I79_003123 Calumenin in Cricetulus griseus [G3GZ90]

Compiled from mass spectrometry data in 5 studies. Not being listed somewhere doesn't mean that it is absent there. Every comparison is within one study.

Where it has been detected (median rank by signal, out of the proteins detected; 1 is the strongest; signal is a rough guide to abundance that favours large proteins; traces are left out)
  CHO-K1 cells	#200 of 4400 (3 studies, 180 to 260)
  CHO-K1GS cells	#250 of 4700 (1 study)

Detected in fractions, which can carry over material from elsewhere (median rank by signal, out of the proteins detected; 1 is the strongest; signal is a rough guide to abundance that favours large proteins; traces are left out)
  CHO cells, subcellular fractions pooled	#290 of 4600 (1 study)
  CHO cells, culture medium	#240 of 1400 (1 study)